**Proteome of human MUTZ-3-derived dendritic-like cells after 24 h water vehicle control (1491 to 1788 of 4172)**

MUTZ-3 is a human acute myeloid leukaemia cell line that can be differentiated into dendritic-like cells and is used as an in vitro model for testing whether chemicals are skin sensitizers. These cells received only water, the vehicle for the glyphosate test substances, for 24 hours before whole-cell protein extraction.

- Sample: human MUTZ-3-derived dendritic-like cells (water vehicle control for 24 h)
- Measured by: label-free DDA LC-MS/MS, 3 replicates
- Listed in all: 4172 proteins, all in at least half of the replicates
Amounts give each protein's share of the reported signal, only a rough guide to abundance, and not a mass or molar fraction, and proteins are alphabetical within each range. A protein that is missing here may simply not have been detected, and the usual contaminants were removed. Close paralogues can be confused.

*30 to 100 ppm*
{"Gene name": "ABHD10", "Protein id": "Q9NUJ1"}
{"Gene name": "ACAA1", "Protein id": "P09110"}
{"Gene name": "ACP1", "Protein id": "P24666"}
{"Gene name": "ADA", "Protein id": "P00813"}
{"Gene name": "ADAM10", "Protein id": "O14672"}
{"Gene name": "AFG3L2", "Protein id": "Q9Y4W6"}
{"Gene name": "AGPS", "Protein id": "O00116"}
{"Gene name": "ALDH6A1", "Protein id": "Q02252"}
{"Gene name": "AP1M1", "Protein id": "Q9BXS5"}
{"Gene name": "AP3M2/AP3M1", "Protein id": "P53677"}
{"Gene name": "ARAP1", "Protein id": "Q96P48"}
{"Gene name": "ARRB2", "Protein id": "P32121"}
{"Gene name": "ASMTL", "Protein id": "O95671"}
{"Gene name": "ASNS", "Protein id": "P08243"}
{"Gene name": "ATAD3A", "Protein id": "Q9NVI7"}
{"Gene name": "ATP6V0D1", "Protein id": "P61421"}
{"Gene name": "AURKA", "Protein id": "O14965"}
{"Gene name": "BYSL", "Protein id": "Q13895"}
{"Gene name": "CAB39", "Protein id": "Q9Y376"}
{"Gene name": "CBX5", "Protein id": "P45973"}
{"Gene name": "CCDC185", "Protein id": "Q8N715"}
{"Gene name": "CCDC47", "Protein id": "Q96A33"}
{"Gene name": "CD59", "Protein id": "P13987"}
{"Gene name": "CDK11A/CDK11B", "Protein id": "Q9UQ88"}
{"Gene name": "CDK6", "Protein id": "Q00534"}
{"Gene name": "CHD5/CHD4", "Protein id": "Q8TDI0"}
{"Gene name": "CHTOP", "Protein id": "Q9Y3Y2"}
{"Gene name": "CIAPIN1", "Protein id": "Q6FI81"}
{"Gene name": "CKAP5", "Protein id": "Q14008"}
{"Gene name": "CLIC4", "Protein id": "Q9Y696"}
{"Gene name": "CLPP", "Protein id": "Q16740"}
{"Gene name": "CLPX", "Protein id": "O76031"}
{"Gene name": "CLTB", "Protein id": "P09497"}
{"Gene name": "CNOT1", "Protein id": "A5YKK6"}
{"Gene name": "CNOT8", "Protein id": "Q9UFF9"}
{"Gene name": "CNPY3", "Protein id": "Q9BT09"}
{"Gene name": "COPS2", "Protein id": "P61201"}
{"Gene name": "COX5B", "Protein id": "P10606"}
{"Gene name": "CPSF3", "Protein id": "Q9UKF6"}
{"Gene name": "CPSF7", "Protein id": "Q8N684"}
{"Gene name": "CREG1", "Protein id": "O75629"}
{"Gene name": "CSNK2A1/CSNK2A3", "Protein id": "P68400"}
{"Gene name": "CSRP1", "Protein id": "P21291"}
{"Gene name": "CSTF1", "Protein id": "Q05048"}
{"Gene name": "CSTF3", "Protein id": "Q12996"}
{"Gene name": "CTBP1", "Protein id": "Q13363"}
{"Gene name": "CTPS1", "Protein id": "P17812"}
{"Gene name": "CTR9", "Protein id": "Q6PD62"}
{"Gene name": "CUL4A/CUL4B", "Protein id": "Q13619"}
{"Gene name": "CXorf38", "Protein id": "Q8TB03"}
{"Gene name": "CYB5B", "Protein id": "O43169"}
{"Gene name": "CYFIP1/CYFIP2", "Protein id": "Q7L576"}
{"Gene name": "DAP3", "Protein id": "P51398"}
{"Gene name": "DBNL", "Protein id": "Q9UJU6"}
{"Gene name": "DCK", "Protein id": "P27707"}
{"Gene name": "DCPS", "Protein id": "Q96C86"}
{"Gene name": "DDX18", "Protein id": "Q9NVP1"}
{"Gene name": "DDX20", "Protein id": "Q9UHI6"}
{"Gene name": "DDX46", "Protein id": "Q7L014"}
{"Gene name": "DIS3", "Protein id": "Q9Y2L1"}
{"Gene name": "DNAJB1", "Protein id": "P25685"}
{"Gene name": "DNAJB11", "Protein id": "Q9UBS4"}
{"Gene name": "DNAJC5", "Protein id": "Q9H3Z4"}
{"Gene name": "DOCK7/DOCK8", "Protein id": "Q96N67"}
{"Gene name": "DOK1", "Protein id": "Q99704"}
{"Gene name": "DPM1", "Protein id": "O60762"}
{"Gene name": "DPP7", "Protein id": "Q9UHL4"}
{"Gene name": "EEF1A2", "Protein id": "Q05639"}
{"Gene name": "EEF2K", "Protein id": "O00418"}
{"Gene name": "EHBP1L1", "Protein id": "Q8N3D4"}
{"Gene name": "EHD1", "Protein id": "Q9H4M9"}
{"Gene name": "EHD3/EHD1", "Protein id": "Q9NZN3"}
{"Gene name": "EIF2A", "Protein id": "Q9BY44"}
{"Gene name": "EMG1", "Protein id": "Q92979"}
{"Gene name": "EPB41L2", "Protein id": "O43491"}
{"Gene name": "EPX", "Protein id": "P11678"}
{"Gene name": "ESYT2", "Protein id": "A0FGR8"}
{"Gene name": "EVL", "Protein id": "Q9UI08"}
{"Gene name": "EXOSC6", "Protein id": "Q5RKV6"}
{"Gene name": "FAM98B", "Protein id": "Q52LJ0"}
{"Gene name": "FBXO6", "Protein id": "Q9NRD1"}
{"Gene name": "FLOT1", "Protein id": "O75955"}
{"Gene name": "FXR1", "Protein id": "P51114"}
{"Gene name": "GAK", "Protein id": "O14976"}
{"Gene name": "GALNT2", "Protein id": "Q10471"}
{"Gene name": "GBE1", "Protein id": "Q04446"}
{"Gene name": "GFUS", "Protein id": "Q13630"}
{"Gene name": "GGH", "Protein id": "Q92820"}
{"Gene name": "GLIPR2", "Protein id": "Q9H4G4"}
{"Gene name": "GLS", "Protein id": "O94925"}
{"Gene name": "GNAS", "Protein id": "Q5JWF2"}
{"Gene name": "GNS", "Protein id": "P15586"}
{"Gene name": "GOLGA7B", "Protein id": "Q2TAP0"}
{"Gene name": "GOT1", "Protein id": "P17174"}
{"Gene name": "GPS1", "Protein id": "Q13098"}
{"Gene name": "GSTM1/GSTM5", "Protein id": "P09488"}
{"Gene name": "GSTM2/GSTM4/GSTM1", "Protein id": "P28161"}
{"Gene name": "GYS1", "Protein id": "P13807"}
{"Gene name": "H1-5", "Protein id": "P16401"}
{"Gene name": "HBS1L", "Protein id": "Q9Y450"}
{"Gene name": "HDHD5", "Protein id": "Q9BXW7"}
{"Gene name": "HEBP1", "Protein id": "Q9NRV9"}
{"Gene name": "HEXA", "Protein id": "P06865"}
{"Gene name": "HLA-B/HLA-A", "Protein id": "P01889"}
{"Gene name": "HLA-DPB1", "Protein id": "P04440"}
{"Gene name": "HMGB3", "Protein id": "O15347"}
{"Gene name": "HMGN2", "Protein id": "P05204"}
{"Gene name": "HVCN1", "Protein id": "Q96D96"}
{"Gene name": "IARS2", "Protein id": "Q9NSE4"}
{"Gene name": "IFI16", "Protein id": "Q16666"}
{"Gene name": "IGF2BP2", "Protein id": "Q9Y6M1"}
{"Gene name": "IL1RAP", "Protein id": "Q9NPH3"}
{"Gene name": "ILK", "Protein id": "Q13418"}
{"Gene name": "ITPA", "Protein id": "Q9BY32"}
{"Gene name": "KDM1A", "Protein id": "O60341"}
{"Gene name": "KPNA4", "Protein id": "O00629"}
{"Gene name": "LAGE3", "Protein id": "Q14657"}
{"Gene name": "LAMP1", "Protein id": "P11279"}
{"Gene name": "LARP1", "Protein id": "Q6PKG0"}
{"Gene name": "LBR", "Protein id": "Q14739"}
{"Gene name": "LNPEP", "Protein id": "Q9UIQ6"}
{"Gene name": "LRPAP1", "Protein id": "P30533"}
{"Gene name": "LRRC40", "Protein id": "Q9H9A6"}
{"Gene name": "LRRC47", "Protein id": "Q8N1G4"}
{"Gene name": "LRRFIP1", "Protein id": "Q32MZ4"}
{"Gene name": "LUC7L2", "Protein id": "Q9Y383"}
{"Gene name": "MAD2L1", "Protein id": "Q13257"}
{"Gene name": "MAPK14", "Protein id": "Q16539"}
{"Gene name": "MAPK3", "Protein id": "P27361"}
{"Gene name": "MAPK6/MAPK3/MAPK1/…", "Protein id": "Q16659"}
{"Gene name": "MAT2B", "Protein id": "Q9NZL9"}
{"Gene name": "MBNL3/MBNL1/MBNL2", "Protein id": "Q9NUK0"}
{"Gene name": "MCTS1", "Protein id": "Q9ULC4"}
{"Gene name": "MOB4", "Protein id": "Q9Y3A3"}
{"Gene name": "MPST", "Protein id": "P25325"}
{"Gene name": "MRPL1", "Protein id": "Q9BYD6"}
{"Gene name": "MRPL41", "Protein id": "Q8IXM3"}
{"Gene name": "MRPL45", "Protein id": "Q9BRJ2"}
{"Gene name": "MRPS15", "Protein id": "P82914"}
{"Gene name": "MRPS22", "Protein id": "P82650"}
{"Gene name": "MRTO4", "Protein id": "Q9UKD2"}
{"Gene name": "MTDH", "Protein id": "Q86UE4"}
{"Gene name": "MTHFD2", "Protein id": "P13995"}
{"Gene name": "MTREX", "Protein id": "P42285"}
{"Gene name": "MTX1", "Protein id": "Q13505"}
{"Gene name": "MTX2", "Protein id": "O75431"}
{"Gene name": "MYADM", "Protein id": "Q96S97"}
{"Gene name": "NAA16/NAA15", "Protein id": "Q6N069"}
{"Gene name": "NAE1", "Protein id": "Q13564"}
{"Gene name": "NAPB/NAPA", "Protein id": "Q9H115"}
{"Gene name": "NCBP1", "Protein id": "Q09161"}
{"Gene name": "NCSTN", "Protein id": "Q92542"}
{"Gene name": "NDUFB11", "Protein id": "Q9NX14"}
{"Gene name": "NDUFB7", "Protein id": "P17568"}
{"Gene name": "NDUFV3", "Protein id": "P56181"}
{"Gene name": "NEK6/NEK7", "Protein id": "Q9HC98"}
{"Gene name": "NELFCD", "Protein id": "Q8IXH7"}
{"Gene name": "NIPSNAP1", "Protein id": "Q9BPW8"}
{"Gene name": "NMI", "Protein id": "Q13287"}
{"Gene name": "NOLC1", "Protein id": "Q14978"}
{"Gene name": "NOP56", "Protein id": "O00567"}
{"Gene name": "NPM3", "Protein id": "O75607"}
{"Gene name": "NQO2", "Protein id": "P16083"}
{"Gene name": "NUP155", "Protein id": "O75694"}
{"Gene name": "NUP205", "Protein id": "Q92621"}
{"Gene name": "NUP210", "Protein id": "Q8TEM1"}
{"Gene name": "NUP43", "Protein id": "Q8NFH3"}
{"Gene name": "NUP62", "Protein id": "P37198"}
{"Gene name": "NUTF2", "Protein id": "P61970"}
{"Gene name": "OCIAD1", "Protein id": "Q9NX40"}
{"Gene name": "OGDHL/OGDH", "Protein id": "Q9ULD0"}
{"Gene name": "OSTF1", "Protein id": "Q92882"}
{"Gene name": "OXSR1", "Protein id": "O95747"}
{"Gene name": "PAF1", "Protein id": "Q8N7H5"}
{"Gene name": "PCYT1B/PCYT1A", "Protein id": "Q9Y5K3"}
{"Gene name": "PDCD10", "Protein id": "Q9BUL8"}
{"Gene name": "PELP1", "Protein id": "Q8IZL8"}
{"Gene name": "PFDN2", "Protein id": "Q9UHV9"}
{"Gene name": "PGRMC1", "Protein id": "O00264"}
{"Gene name": "PGRMC2", "Protein id": "O15173"}
{"Gene name": "PIK3CD", "Protein id": "O00329"}
{"Gene name": "PLAA", "Protein id": "Q9Y263"}
{"Gene name": "PLCG2", "Protein id": "P16885"}
{"Gene name": "PLSCR1", "Protein id": "O15162"}
{"Gene name": "PLXNB2", "Protein id": "O15031"}
{"Gene name": "PNN", "Protein id": "Q9H307"}
{"Gene name": "POLR1C", "Protein id": "O15160"}
{"Gene name": "PPIH", "Protein id": "O43447"}
{"Gene name": "PPME1", "Protein id": "Q9Y570"}
{"Gene name": "PPP1R7", "Protein id": "Q15435"}
{"Gene name": "PPP2R2B/PPP2R2A/PPP2R2D", "Protein id": "Q00005"}
{"Gene name": "PPP4R3A", "Protein id": "Q6IN85"}
{"Gene name": "PPP6C", "Protein id": "O00743"}
{"Gene name": "PRKAR2A", "Protein id": "P13861"}
{"Gene name": "PRP4K", "Protein id": "Q13523"}
{"Gene name": "PRPS1", "Protein id": "P60891"}
{"Gene name": "PRRC2C", "Protein id": "Q9Y520"}
{"Gene name": "PSMB5", "Protein id": "P28074"}
{"Gene name": "PSMB9", "Protein id": "P28065"}
{"Gene name": "PSMD10", "Protein id": "O75832"}
{"Gene name": "PSMF1", "Protein id": "Q92530"}
{"Gene name": "PSMG1", "Protein id": "O95456"}
{"Gene name": "PSPH", "Protein id": "P78330"}
{"Gene name": "PTPN23", "Protein id": "Q9H3S7"}
{"Gene name": "QDPR", "Protein id": "P09417"}
{"Gene name": "QKI", "Protein id": "Q96PU8"}
{"Gene name": "RAB1C/RAB1B", "Protein id": "Q92928"}
{"Gene name": "RAB35", "Protein id": "Q15286"}
{"Gene name": "RARS2", "Protein id": "Q5T160"}
{"Gene name": "RBM28", "Protein id": "Q9NW13"}
{"Gene name": "RBM4/RBM4B", "Protein id": "Q9BWF3"}
{"Gene name": "REEP5", "Protein id": "Q00765"}
{"Gene name": "RGPD3/RGPD4/RGPD8/…", "Protein id": "A6NKT7"}
{"Gene name": "RNASE2", "Protein id": "P10153"}
{"Gene name": "RNASET2", "Protein id": "O00584"}
{"Gene name": "RNF213", "Protein id": "Q63HN8"}
{"Gene name": "RNMT", "Protein id": "O43148"}
{"Gene name": "RNPS1", "Protein id": "Q15287"}
{"Gene name": "RO60", "Protein id": "P10155"}
{"Gene name": "RPRD1A", "Protein id": "Q96P16"}
{"Gene name": "RPS28", "Protein id": "P62857"}
{"Gene name": "RRP1", "Protein id": "P56182"}
{"Gene name": "S100A9", "Protein id": "P06702"}
{"Gene name": "SACM1L", "Protein id": "Q9NTJ5"}
{"Gene name": "SARS2", "Protein id": "Q9NP81"}
{"Gene name": "SCPEP1", "Protein id": "Q9HB40"}
{"Gene name": "SCRN1", "Protein id": "Q12765"}
{"Gene name": "SDHC", "Protein id": "Q99643"}
{"Gene name": "SEC24C", "Protein id": "P53992"}
{"Gene name": "SEC61A1", "Protein id": "P61619"}
{"Gene name": "SEPTIN11", "Protein id": "Q9NVA2"}
{"Gene name": "SEPTIN9", "Protein id": "Q9UHD8"}
{"Gene name": "SKP1", "Protein id": "P63208"}
{"Gene name": "SLC16A1", "Protein id": "P53985"}
{"Gene name": "SLC25A13", "Protein id": "Q9UJS0"}
{"Gene name": "SLC27A3", "Protein id": "Q5K4L6"}
{"Gene name": "SLC2A14/SLC2A3", "Protein id": "Q8TDB8"}
{"Gene name": "SLIRP", "Protein id": "Q9GZT3"}
{"Gene name": "SMAD2", "Protein id": "Q15796"}
{"Gene name": "SMARCA1/SMARCA5", "Protein id": "P28370"}
{"Gene name": "SMARCB1", "Protein id": "Q12824"}
{"Gene name": "SMS", "Protein id": "P52788"}
{"Gene name": "SNRPE", "Protein id": "P62304"}
{"Gene name": "SNX1", "Protein id": "Q13596"}
{"Gene name": "SNX6", "Protein id": "Q9UNH7"}
{"Gene name": "SPR", "Protein id": "P35270"}
{"Gene name": "SPTLC1", "Protein id": "O15269"}
{"Gene name": "SPTLC2", "Protein id": "O15270"}
{"Gene name": "SRP9", "Protein id": "P49458"}
{"Gene name": "SRPK2/SRPK3/SRPK1", "Protein id": "P78362"}
{"Gene name": "SRSF9", "Protein id": "Q13242"}
{"Gene name": "STAG1", "Protein id": "Q8WVM7"}
{"Gene name": "STAT5B/STAT5A", "Protein id": "P51692"}
{"Gene name": "STT3B", "Protein id": "Q8TCJ2"}
{"Gene name": "SUCLG2", "Protein id": "Q96I99"}
{"Gene name": "SUGP2", "Protein id": "Q8IX01"}
{"Gene name": "SWAP70", "Protein id": "Q9UH65"}
{"Gene name": "TAP1", "Protein id": "Q03518"}
{"Gene name": "TCEA2/TCEA1", "Protein id": "Q15560"}
{"Gene name": "TCOF1", "Protein id": "Q13428"}
{"Gene name": "TIMM23B/TIMM23", "Protein id": "Q5SRD1"}
{"Gene name": "TIMM50", "Protein id": "Q3ZCQ8"}
{"Gene name": "TMED4", "Protein id": "Q7Z7H5"}
{"Gene name": "TMEM245", "Protein id": "Q9H330"}
{"Gene name": "TMOD3", "Protein id": "Q9NYL9"}
{"Gene name": "TRAPPC3", "Protein id": "O43617"}
{"Gene name": "TRIM22", "Protein id": "Q8IYM9"}
{"Gene name": "TSFM", "Protein id": "P43897"}
{"Gene name": "TXLNA", "Protein id": "P40222"}
{"Gene name": "TYMS", "Protein id": "P04818"}
{"Gene name": "U2SURP", "Protein id": "O15042"}
{"Gene name": "UBA5", "Protein id": "Q9GZZ9"}
{"Gene name": "UBA6", "Protein id": "A0AVT1"}
{"Gene name": "UBAP2L", "Protein id": "Q14157"}
{"Gene name": "UBE2L6", "Protein id": "O14933"}
{"Gene name": "UBR5", "Protein id": "O95071"}
{"Gene name": "UBR7", "Protein id": "Q8N806"}
{"Gene name": "UBTF", "Protein id": "P17480"}
{"Gene name": "UCHL5", "Protein id": "Q9Y5K5"}
{"Gene name": "UFC1", "Protein id": "Q9Y3C8"}
{"Gene name": "USO1", "Protein id": "O60763"}
{"Gene name": "VAV1", "Protein id": "P15498"}
{"Gene name": "VKORC1L1", "Protein id": "Q8N0U8"}
{"Gene name": "VPS18", "Protein id": "Q9P253"}
{"Gene name": "WDR18", "Protein id": "Q9BV38"}
{"Gene name": "WDR36", "Protein id": "Q8NI36"}
{"Gene name": "WDR43", "Protein id": "Q15061"}
{"Gene name": "WDR5", "Protein id": "P61964"}
{"Gene name": "WDR55", "Protein id": "Q9H6Y2"}
{"Gene name": "WDR77", "Protein id": "Q9BQA1"}
{"Gene name": "XAB2", "Protein id": "Q9HCS7"}
{"Gene name": "XPOT", "Protein id": "O43592"}
{"Gene name": "XRCC4", "Protein id": "Q13426"}
{"Gene name": "YTHDF2", "Protein id": "Q9Y5A9"}
{"Gene name": "ZC3HAV1", "Protein id": "Q7Z2W4"}
{"Gene name": "ZMPSTE24", "Protein id": "O75844"}
{"Gene name": "ZNF207", "Protein id": "O43670"}
{"Gene name": "ZNF622", "Protein id": "Q969S3"}